## Pseudomonas aeruginosa PA4133, cytochrome-c oxidase

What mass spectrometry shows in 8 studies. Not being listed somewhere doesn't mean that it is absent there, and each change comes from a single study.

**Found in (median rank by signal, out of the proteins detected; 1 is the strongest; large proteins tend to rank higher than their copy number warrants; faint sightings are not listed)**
• cultured cells | #1100 of 3300 (7 studies, 580 to 1900)
• cultured cells (Pseudomonas aeruginosa with Pseudomonas phage phiKZ) | #1900 of 3000 (2 studies, 1700 to 2000)

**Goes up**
• Pseudomonas aeruginosa clinical isolate LESB58 grown in cation-adjusted Mueller-Hinton broth; carbenicillin (4 h) vs untreated 4 h control: 2.8× (n=4)

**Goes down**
• Pseudomonas aeruginosa cultured in LB medium to early stationary phase; oxaborole-resistant mutant 11 vs wild type: 2.6× (n=4)
• Pseudomonas aeruginosa PAO1 cells; 10 µM D3 vs DMSO: 1.7× (n=4)